Title: Targeted polar metabolites (negative-ion panel) in vehicle-treated human BT-474 breast cancer cells

BT-474 is a HER2-amplified human breast cancer cell line. The cells were grown in RPMI-1640 with dialysed serum, treated with the DMSO vehicle for 24 h, and extracted with cold 80% methanol. A targeted panel of organic acids, amino acids, cofactors, acyl-CoAs and free fatty acids was measured by HILIC tandem mass spectrometry in negative-ion mode.

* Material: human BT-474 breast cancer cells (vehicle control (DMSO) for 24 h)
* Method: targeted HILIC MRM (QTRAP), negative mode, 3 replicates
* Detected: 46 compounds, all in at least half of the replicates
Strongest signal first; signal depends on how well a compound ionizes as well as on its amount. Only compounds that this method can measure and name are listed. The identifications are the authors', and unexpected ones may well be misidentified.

* Citric acid
* Glutamic acid
* Aspartic acid
* Malic acid
* Taurine
* Glucose
* Arginine
* NAD+
* Palmitic acid
* 2-Oxoglutaric acid
* GSSG
* Alanine
* Phenylalanine
* Asparagine
* Fumaric acid
* NADH
* myo-Inositol
* Palmitoleic acid
* Succinic acid
* Butyric acid
* Pyruvic acid
* Coenzyme A
* Acetyl-CoA
* Myristic acid
* Lactic acid
* FAD
* Stearic acid
* Cysteine
* Palmitoyl-CoA
* Oleoyl-CoA
* Cystine
* Palmitoleoyl-CoA
* Folic acid
* Butyryl-CoA
* Oxaloacetic acid
* Myristoyl-CoA
* Citrulline
* Uric acid
* HMG-CoA
* Malonyl-CoA
* NADPH
* Propionyl-CoA
* Succinyl-CoA
* Lauroyl-CoA
* Riboflavin
* Octanoyl-CoA

Citric, glutamic, aspartic and malic acids give the strongest signals, consistent with active TCA cycle and transamination metabolism. Signal in targeted MRM depends strongly on each compound's ionization and transition, so ranking between different compounds is only a rough guide to amount. Malonyl-CoA and most acyl-CoAs sit near the bottom of the list.